# Rdh10 (Retinol dehydrogenase 10) in Rattus norvegicus [Q80ZF7]

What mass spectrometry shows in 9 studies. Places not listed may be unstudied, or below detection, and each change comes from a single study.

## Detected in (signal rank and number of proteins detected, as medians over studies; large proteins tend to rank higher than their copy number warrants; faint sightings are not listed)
* testis [rank 1700 of 2800 (1 study)]
* liver [rank 2100 of 4100 (5 studies, 1900 to 3000)]
* kidney tubules [rank 3300 of 5900 (1 study)]
* kidney [rank 4700 of 7600 (2 studies, 4300 to 5100)]
* glomerulus [rank 4200 of 6200 (1 study)]

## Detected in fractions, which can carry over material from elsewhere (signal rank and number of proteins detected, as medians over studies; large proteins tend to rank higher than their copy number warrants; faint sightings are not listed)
* liver, microsomes [rank 1100 of 5400 (1 study)]